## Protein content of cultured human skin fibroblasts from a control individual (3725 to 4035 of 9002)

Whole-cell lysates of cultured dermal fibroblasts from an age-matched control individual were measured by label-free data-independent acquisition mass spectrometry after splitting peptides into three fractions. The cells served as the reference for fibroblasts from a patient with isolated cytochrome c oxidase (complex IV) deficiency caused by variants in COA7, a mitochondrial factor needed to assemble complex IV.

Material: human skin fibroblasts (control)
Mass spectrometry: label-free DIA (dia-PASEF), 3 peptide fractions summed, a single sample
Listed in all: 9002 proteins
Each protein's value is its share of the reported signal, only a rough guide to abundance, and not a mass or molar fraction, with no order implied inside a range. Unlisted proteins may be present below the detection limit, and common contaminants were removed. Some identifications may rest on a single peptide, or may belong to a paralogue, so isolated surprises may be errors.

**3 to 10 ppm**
gene	accession	protein_name
A0A0J9YYC4	A0A0J9YYC4	Cytoplasmic polyadenylation element-binding protein 1
AACS	Q86V21	Acetoacetyl-CoA synthetase
ABHD16A	O95870	Phosphatidylserine lipase ABHD16A
ACP2	P11117	Lysosomal acid phosphatase
ADISSP	Q9GZN8	Adipose-secreted signaling protein
ADM	P35318	Pro-adrenomedullin
AGAP1	Q9UPQ3	Arf-GAP with GTPase, ANK repeat and PH domain-containing protein 1
AGO2	Q9UKV8	Protein argonaute-2
AKAP8L	Q9ULX6	A-kinase anchor protein 8-like
AKAP9	Q99996	A-kinase anchor protein 9
ALAD	P13716	Delta-aminolevulinic acid dehydratase
ALDH6A1	Q02252	Methylmalonate-semialdehyde/malonate-semialdehyde dehydrogenase [acylating], mitochondrial
ALG9	Q9H6U8	Alpha-1,2-mannosyltransferase ALG9
ANKRD28	O15084	Serine/threonine-protein phosphatase 6 regulatory ankyrin repeat subunit A
ANKRD54	Q6NXT1	Ankyrin repeat domain-containing protein 54
AP3D1	O14617	AP-3 complex subunit delta-1
ARID5B	Q14865	AT-rich interactive domain-containing protein 5B
ARMC8	Q8IUR7	Armadillo repeat-containing protein 8
ASCC1	Q8N9N2	Activating signal cointegrator 1 complex subunit 1
ATG4B	Q9Y4P1	Cysteine protease ATG4B
ATP5MJ	P56378	ATP synthase F(0) complex subunit j, mitochondrial
ATRX	P46100	Transcriptional regulator ATRX
BCAS2	O75934	Pre-mRNA-splicing factor SPF27
BCKDHA	P12694	2-oxoisovalerate dehydrogenase subunit alpha, mitochondrial
BICC1	Q9H694	Protein bicaudal C homolog 1
BRAT1	Q6PJG6	Integrator complex assembly factor BRAT1
BUD31	P41223	Protein BUD31 homolog
C1GALT1	Q9NS00	Glycoprotein-N-acetylgalactosamine 3-beta-galactosyltransferase 1
CALCOCO1	Q9P1Z2	Calcium-binding and coiled-coil domain-containing protein 1
CCDC85B	Q15834	Coiled-coil domain-containing protein 85B
CCDC9B	Q6ZUT6	Coiled-coil domain-containing protein 9B
CDC37L1	Q7L3B6	Hsp90 co-chaperone Cdc37-like 1
CDC42EP5	Q6NZY7	Cdc42 effector protein 5
CDCP1	Q9H5V8	CUB domain-containing protein 1
CHAF1B	Q13112	Chromatin assembly factor 1 subunit B
CHMP3	Q9Y3E7	Charged multivesicular body protein 3
CHMP5	Q9NZZ3	Charged multivesicular body protein 5
CIC	Q96RK0	Protein capicua homolog
CMTR1	Q8N1G2	Cap-specific mRNA (nucleoside-2'-O-)-methyltransferase 1
COL4A1	P02462	Collagen alpha-1(IV) chain
COMMD2	Q86X83	COMM domain-containing protein 2
CSK	P41240	Tyrosine-protein kinase CSK
CSNK1D	P48730	Casein kinase I isoform delta
CXCL12	P48061	Stromal cell-derived factor 1
CYP1B1	Q16678	Cytochrome P450 1B1
DAGLB	Q8NCG7	Diacylglycerol lipase-beta
DCPS	Q96C86	m7GpppX diphosphatase
DDI2	Q5TDH0	Protein DDI1 homolog 2
DHCR7	Q9UBM7	7-dehydrocholesterol reductase
DHODH	Q02127	Dihydroorotate dehydrogenase (quinone), mitochondrial
DHX30	Q7L2E3	ATP-dependent RNA helicase DHX30
DNAJB2	P25686	DnaJ homolog subfamily B member 2
DNAJC11	Q9NVH1	DnaJ homolog subfamily C member 11
DNAJC9	Q8WXX5	DnaJ homolog subfamily C member 9
DNM1	Q05193	Dynamin-1
DRG2	P55039	Developmentally-regulated GTP-binding protein 2
DSP	P15924	Desmoplakin
DUSP10	Q9Y6W6	Dual specificity protein phosphatase 10
EGLN1	Q9GZT9	Egl nine homolog 1
EIF2B1	Q14232	Translation initiation factor eIF2B subunit alpha
ELMO2	Q96JJ3	Engulfment and cell motility protein 2
EMC10	Q5UCC4	ER membrane protein complex subunit 10
EML2	O95834	Echinoderm microtubule-associated protein-like 2
EPG5	Q9HCE0	Ectopic P granules protein 5 homolog
EPHA2	P29317	Ephrin type-A receptor 2
ERAL1	O75616	GTPase Era, mitochondrial
ERLIN1	O75477	Erlin-1
EXOC7	Q9UPT5	Exocyst complex component 7
FAF1	Q9UNN5	FAS-associated factor 1
FAM136A	Q96C01	Protein FAM136A
FAM210A	Q96ND0	Protein FAM210A
FAM8A1	Q9UBU6	Protein FAM8A1
FILIP1L	Q4L180	Filamin A-interacting protein 1-like
FKBP15	Q5T1M5	FK506-binding protein 15
FLRT2	O43155	Leucine-rich repeat transmembrane protein FLRT2
FMR1	Q06787	Fragile X messenger ribonucleoprotein 1
FNDC3A	Q9Y2H6	Fibronectin type-III domain-containing protein 3A
FNTA	P49354	Protein farnesyltransferase/geranylgeranyltransferase type-1 subunit alpha
FOXO3	O43524	Forkhead box protein O3
GEMIN7	Q9H840	Gem-associated protein 7
GGCT	O75223	Gamma-glutamylcyclotransferase
GGH	Q92820	Gamma-glutamyl hydrolase
GIGYF1	O75420	GRB10-interacting GYF protein 1
GLTP	Q9NZD2	Glycolipid transfer protein
GNPAT	O15228	Dihydroxyacetone phosphate acyltransferase
GOLT1B	Q9Y3E0	Vesicle transport protein GOT1B
GRIPAP1	A0A994J720	GRIP1 associated protein 1
HDHD2	Q9H0R4	Haloacid dehalogenase-like hydrolase domain-containing protein 2
HEATR3	Q7Z4Q2	HEAT repeat-containing protein 3
HMG20A	Q9NP66	High mobility group protein 20A
HMOX2	P30519	Heme oxygenase 2
HOOK2	Q96ED9	Protein Hook homolog 2
HPCAL1	P37235	Hippocalcin-like protein 1
HSD17B10	Q99714	3-hydroxyacyl-CoA dehydrogenase type-2
HSD17B12	Q53GQ0	Very-long-chain 3-oxoacyl-CoA reductase
IFIT5	Q13325	Interferon-induced protein with tetratricopeptide repeats 5
IMPDH1	P20839	Inosine-5'-monophosphate dehydrogenase 1
INCENP	Q9NQS7	Inner centromere protein
IPO13	O94829	Importin-13
ITGA8	P53708	Integrin alpha-8
KIAA1143	Q96AT1	Uncharacterized protein KIAA1143
KIAA1191	Q96A73	Putative monooxygenase p33MONOX
KIFBP	Q96EK5	KIF-binding protein
LBR	Q14739	Delta(14)-sterol reductase LBR
LEO1	Q8WVC0	RNA polymerase-associated protein LEO1
LIMD1	Q9UGP4	LIM domain-containing protein 1
LONP1	P36776	Lon protease homolog, mitochondrial
LPIN1	Q14693	Phosphatidate phosphatase LPIN1
LPIN3	Q9BQK8	Phosphatidate phosphatase LPIN3
LRPPRC	P42704	Leucine-rich PPR motif-containing protein, mitochondrial
LRRC41	Q15345	Leucine-rich repeat-containing protein 41
LRSAM1	Q6UWE0	E3 ubiquitin-protein ligase LRSAM1
LYAR	Q9NX58	Cell growth-regulating nucleolar protein
MAGED2	Q9UNF1	Melanoma-associated antigen D2
MAN2B2	Q9Y2E5	Epididymis-specific alpha-mannosidase
MARCHF5	Q9NX47	E3 ubiquitin-protein ligase MARCHF5
MBLAC2	Q68D91	Acyl-coenzyme A thioesterase MBLAC2
MCCC2	Q9HCC0	Methylcrotonoyl-CoA carboxylase beta chain, mitochondrial
MED20	Q9H944	Mediator of RNA polymerase II transcription subunit 20
MEGF8	Q7Z7M0	Multiple epidermal growth factor-like domains protein 8
MFAP5	Q13361	Microfibrillar-associated protein 5
MICU1	Q9BPX6	Calcium uptake protein 1, mitochondrial
MIF4GD	A9UHW6	MIF4G domain-containing protein
MIPEP	Q99797	Mitochondrial intermediate peptidase
MLLT1	Q03111	Protein ENL
MOCS3	O95396	Adenylyltransferase and sulfurtransferase MOCS3
MOSPD2	Q8NHP6	Motile sperm domain-containing protein 2
MPDZ	O75970	Multiple PDZ domain protein
MPST	P25325	3-mercaptopyruvate sulfurtransferase
MRGBP	Q9NV56	MRG/MORF4L-binding protein
MRPL16	Q9NX20	Large ribosomal subunit protein uL16m
MRPL37	Q9BZE1	Large ribosomal subunit protein mL37
MRPS22	P82650	Small ribosomal subunit protein mS22
MRPS31	Q92665	Small ribosomal subunit protein mS31
MRPS5	P82675	Small ribosomal subunit protein uS5m
MSRA	Q9UJ68	Mitochondrial peptide methionine sulfoxide reductase
MTMR9	Q96QG7	Myotubularin-related protein 9
MUC5B	Q9HC84	Mucin-5B
MUCL1	Q96DR8	Mucin-like protein 1
MYCBP2	A0A804HIR9	E3 ubiquitin-protein ligase MYCBP2
MYEF2	A0A0A0MR39	Myelin expression factor 2
NAA80	Q93015	N-alpha-acetyltransferase 80
NAP1L5	Q96NT1	Nucleosome assembly protein 1-like 5
NCBP2	P52298	Nuclear cap-binding protein subunit 2
NCOA2	Q15596	Nuclear receptor coactivator 2
NCOA5	Q9HCD5	Nuclear receptor coactivator 5
NDC80	O14777	Kinetochore protein NDC80 homolog
NDUFA10	O95299	NADH dehydrogenase [ubiquinone] 1 alpha subcomplex subunit 10, mitochondrial
NDUFAF8	A1L188	NADH dehydrogenase [ubiquinone] 1 alpha subcomplex assembly factor 8
NDUFB7	P17568	NADH dehydrogenase [ubiquinone] 1 beta subcomplex subunit 7
NELFE	P18615	Negative elongation factor E
NEMP1	O14524	Nuclear envelope integral membrane protein 1
NFAT5	O94916	Nuclear factor of activated T-cells 5
NGLY1	Q96IV0	Peptide-N(4)-(N-acetyl-beta-glucosaminyl)asparagine amidase
NOMO2	Q5JPE7	BOS complex subunit NOMO2
NPR2	P20594	Atrial natriuretic peptide receptor 2
NRDC	O43847	Nardilysin
NSDHL	Q15738	Sterol-4-alpha-carboxylate 3-dehydrogenase, decarboxylating
NUB1	Q9Y5A7	NEDD8 ultimate buster 1
NUDT5	Q9UKK9	ADP-sugar pyrophosphatase
NUDT9	Q9BW91	ADP-ribose pyrophosphatase, mitochondrial
NUP43	Q8NFH3	Nucleoporin Nup43
NUP50	Q9UKX7	Nuclear pore complex protein Nup50
OARD1	Q9Y530	ADP-ribose glycohydrolase OARD1
OCRL	Q01968	Inositol polyphosphate 5-phosphatase OCRL
OLFM2	O95897	Noelin-2
OSBPL2	Q9H1P3	Oxysterol-binding protein-related protein 2
OSTC	Q9NRP0	Oligosaccharyltransferase complex subunit OSTC
OXR1	Q8N573	Oxidation resistance protein 1
PACS2	Q86VP3	Phosphofurin acidic cluster sorting protein 2
PBK	Q96KB5	Lymphokine-activated killer T-cell-originated protein kinase
PDCD2	Q16342	Programmed cell death protein 2
PDCL	Q13371	Phosducin-like protein
PDGFD	Q9GZP0	Platelet-derived growth factor D
PDP1	Q9P0J1	[Pyruvate dehydrogenase [acetyl-transferring]]-phosphatase 1, mitochondrial
PDPK1	O15530	3-phosphoinositide-dependent protein kinase 1
PDS5A	Q29RF7	Sister chromatid cohesion protein PDS5 homolog A
PDXP	Q96GD0	Chronophin
PEX16	Q9Y5Y5	Peroxisomal membrane protein PEX16
PHAX	Q9H814	Phosphorylated adapter RNA export protein
PHC2	Q8IXK0	Polyhomeotic-like protein 2
PHKA2	P46019	Phosphorylase b kinase regulatory subunit alpha, liver isoform
PHLDB2	Q86SQ0	Pleckstrin homology-like domain family B member 2
PHYHD1	Q5SRE7	Phytanoyl-CoA dioxygenase domain-containing protein 1
PIEZO1	Q92508	Piezo-type mechanosensitive ion channel component 1
PIGG	Q5H8A4	GPI ethanolamine phosphate transferase 2, catalytic subunit
PIGS	Q96S52	GPI-anchor transamidase component PIGS
PIP4K2B	P78356	Phosphatidylinositol 5-phosphate 4-kinase type-2 beta
PNMA1	Q8ND90	Paraneoplastic antigen Ma1
PNP	P00491	Purine nucleoside phosphorylase
POLD1	P28340	DNA polymerase delta catalytic subunit
POLE3	Q9NRF9	DNA polymerase epsilon subunit 3
POLR1F	Q3B726	DNA-directed RNA polymerase I subunit RPA43
PPCDC	Q96CD2	Phosphopantothenoylcysteine decarboxylase
PPFIA1	Q13136	Liprin-alpha-1
PPM1A	P35813	Protein phosphatase 1A
PREPL	Q4J6C6	Prolyl endopeptidase-like
PRPF38A	Q8NAV1	Pre-mRNA-splicing factor 38A
PRPF8	Q6P2Q9	Pre-mRNA-processing-splicing factor 8
PRUNE2	Q8WUY3	Protein prune homolog 2
PSMD5	Q16401	26S proteasome non-ATPase regulatory subunit 5
PSME3IP1	Q9GZU8	PSME3-interacting protein
PTGES	O14684	Prostaglandin E synthase
PTGES2	Q9H7Z7	Prostaglandin E synthase 2
PTGR2	Q8N8N7	Prostaglandin reductase 2
PTGS1	P23219	Prostaglandin G/H synthase 1
PTPN14	Q15678	Tyrosine-protein phosphatase non-receptor type 14
PTPRS	Q13332	Receptor-type tyrosine-protein phosphatase S
PTRH2	Q9Y3E5	Peptidyl-tRNA hydrolase 2, mitochondrial
RAB11B	Q15907	Ras-related protein Rab-11B
RAB29	O14966	Ras-related protein Rab-7L1
RAC3	J3KSC4	Rac family small GTPase 3
RANBP10	Q6VN20	Ran-binding protein 10
RAP2C	A0A087X2C3	RAP2C, member of RAS oncogene family
RARS2	Q5T160	Probable arginine--tRNA ligase, mitochondrial
RASSF1	Q9NS23	Ras association domain-containing protein 1
RBFA	Q8N0V3	Putative ribosome-binding factor A, mitochondrial
RBM15	Q96T37	RNA-binding protein 15
RBM23	Q86U06	Probable RNA-binding protein 23
RBM33	Q96EV2	RNA-binding protein 33
RBM34	P42696	RNA-binding protein 34
RBSN	Q9H1K0	Rabenosyn-5
RDH10	Q8IZV5	Retinol dehydrogenase 10
REEP4	Q9H6H4	Receptor expression-enhancing protein 4
RFC5	P40937	Replication factor C subunit 5
RIOK3	O14730	Serine/threonine-protein kinase RIO3
RNF34	Q969K3	E3 ubiquitin-protein ligase RNF34
RPF2	Q9H7B2	Ribosome production factor 2 homolog
RPS19BP1	Q86WX3	Active regulator of SIRT1
RRM2B	Q7LG56	Ribonucleoside-diphosphate reductase subunit M2 B
RRP15	Q9Y3B9	RRP15-like protein
RSF1	Q96T23	Remodeling and spacing factor 1
RUSF1	Q96GQ5	RUS family member 1
S100A8	P05109	Protein S100-A8
SACS	Q9NZJ4	Sacsin
SARS2	Q9NP81	Serine--tRNA ligase, mitochondrial
SASH1	O94885	SAM and SH3 domain-containing protein 1
SBF1	O95248	Myotubularin-related protein 5
SCUBE3	Q8IX30	Signal peptide, CUB and EGF-like domain-containing protein 3
SDSL	Q96GA7	Serine dehydratase-like
SEPHS1	P49903	Selenide, water dikinase 1
SF3B4	Q15427	Splicing factor 3B subunit 4
SGCE	A0A2R8Y4E3	Epsilon-sarcoglycan
SH2B1	Q9NRF2	SH2B adapter protein 1
SH3BP4	Q9P0V3	SH3 domain-binding protein 4
SH3BP5L	Q7L8J4	SH3 domain-binding protein 5-like
SHPK	Q9UHJ6	Sedoheptulokinase
SIL1	Q9H173	Nucleotide exchange factor SIL1
SIRT1	Q96EB6	NAD-dependent protein deacetylase sirtuin-1
SLC17A5	Q9NRA2	Sialin
SLC25A12	O75746	Electrogenic aspartate/glutamate antiporter SLC25A12, mitochondrial
SLC25A13	Q9UJS0	Electrogenic aspartate/glutamate antiporter SLC25A13, mitochondrial
SLC25A46	Q96AG3	Mitochondrial outer membrane protein SLC25A46
SLC38A10	Q9HBR0	Solute carrier family 38 member 10
SMARCC1	Q92922	SWI/SNF complex subunit SMARCC1
SMG9	Q9H0W8	Nonsense-mediated mRNA decay factor SMG9
SNF8	Q96H20	Vacuolar-sorting protein SNF8
SPECC1	Q5M775	Cytospin-B
SPP2	Q13103	Secreted phosphoprotein 24
STING1	Q86WV6	Stimulator of interferon genes protein
STK4	Q13043	Serine/threonine-protein kinase 4
STT3B	Q8TCJ2	Dolichyl-diphosphooligosaccharide--protein glycosyltransferase subunit STT3B
STX18	Q9P2W9	Syntaxin-18
SUOX	P51687	Sulfite oxidase, mitochondrial
SYNE1	Q8NF91	Nesprin-1
SYT11	Q9BT88	Synaptotagmin-11
TANC1	Q9C0D5	Protein TANC1
TBC1D17	Q9HA65	TBC1 domain family member 17
TBC1D24	Q9ULP9	TBC1 domain family member 24
TBRG4	Q969Z0	FAST kinase domain-containing protein 4
TCEAL4	Q96EI5	Transcription elongation factor A protein-like 4
TCF4	P15884	Transcription factor 4
TCP11L1	Q9NUJ3	T-complex protein 11-like protein 1
TECPR1	Q7Z6L1	Tectonin beta-propeller repeat-containing protein 1
TERF2IP	Q9NYB0	Telomeric repeat-binding factor 2-interacting protein 1
TGFBR3	Q03167	Transforming growth factor beta receptor type 3
TM9SF4	Q92544	Transmembrane 9 superfamily member 4
TMEM160	Q9NX00	Transmembrane protein 160
TOMM5	Q8N4H5	Mitochondrial import receptor subunit TOM5 homolog
TPRKB	Q9Y3C4	EKC/KEOPS complex subunit TPRKB
TRAPPC11	Q7Z392	Trafficking protein particle complex subunit 11
TRIM32	Q13049	E3 ubiquitin-protein ligase TRIM32
TRIM4	Q9C037	E3 ubiquitin-protein ligase TRIM4
TRMT1L	Q7Z2T5	tRNA (guanine(27)-N(2))-dimethyltransferase
TRPM4	Q8TD43	Transient receptor potential cation channel subfamily M member 4
TSC2	P49815	Tuberin
TSPYL5	Q86VY4	Testis-specific Y-encoded-like protein 5
TTYH3	Q9C0H2	Protein tweety homolog 3
UBL7	Q96S82	Ubiquitin-like protein 7
UHRF1	Q96T88	E3 ubiquitin-protein ligase UHRF1
UIMC1	Q96RL1	BRCA1-A complex subunit RAP80
UPP1	Q16831	Uridine phosphorylase 1
UROD	P06132	Uroporphyrinogen decarboxylase
USP24	Q9UPU5	Ubiquitin carboxyl-terminal hydrolase 24
USP25	Q9UHP3	Ubiquitin carboxyl-terminal hydrolase 25
UTP14A	Q9BVJ6	U3 small nucleolar RNA-associated protein 14 homolog A
VAT1L	Q9HCJ6	Synaptic vesicle membrane protein VAT-1 homolog-like
VHL	P40337	von Hippel-Lindau disease tumor suppressor
VPS26C	O14972	Vacuolar protein sorting-associated protein 26C
VPS39	Q96JC1	Vam6/Vps39-like protein
VPS51	Q9UID3	Vacuolar protein sorting-associated protein 51 homolog
WDFY1	Q8IWB7	WD repeat and FYVE domain-containing protein 1
WDR5	P61964	WD repeat-containing protein 5
WDR74	E9PS41	WD repeat-containing protein 74
WDR81	Q562E7	WD repeat-containing protein 81
WIZ	A0A669KAV7	Protein Wiz
WNK4	Q96J92	Serine/threonine-protein kinase WNK4
XRN2	Q9H0D6	5'-3' exoribonuclease 2
ZC2HC1A	H0YAP0	Zinc finger C2HC domain-containing protein 1A
ZC3HC1	Q86WB0	Zinc finger C3HC-type protein 1
ZFP36L2	P47974	mRNA decay activator protein ZFP36L2